# DUF1857 family protein (PA1206) in Pseudomonas aeruginosa

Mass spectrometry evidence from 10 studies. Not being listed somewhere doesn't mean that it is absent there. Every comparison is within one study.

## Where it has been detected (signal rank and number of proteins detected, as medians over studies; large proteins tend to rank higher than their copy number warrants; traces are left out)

  cultured cells: no. 1200 of 3300 (7 studies, 470 to 1600)
  cultured cells (Pseudomonas aeruginosa with Pseudomonas phage phiKZ): no. 1500 of 3000 (2 studies, 1200 to 1800)
  cultured cells (Pseudomonas aeruginosa with Pseudomonas phage WCHPA-P1): no. 2300 of 3400 (1 study)
  intracellular in epithelial cells (Pseudomonas aeruginosa with Homo sapiens): no. 2800 of 4200 (1 study)

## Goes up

  oxaborole-resistant mutant 5 vs wild type [Pseudomonas aeruginosa cultured in LB medium to early stationary phase]: 1.9x (n=4)
  oxaborole-resistant mutant 10 vs wild type [Pseudomonas aeruginosa cultured in LB medium to early stationary phase]: 1.8x (n=4)

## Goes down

  hydrogen peroxide (2 h) vs untreated 2 h control [Pseudomonas aeruginosa clinical isolate LESB58 grown in cation-adjusted Mueller-Hinton broth]: 1.8x (n=4)
  carbenicillin (4 h) vs untreated 4 h control [Pseudomonas aeruginosa clinical isolate LESB58 grown in cation-adjusted Mueller-Hinton broth]: 2.5x (n=4)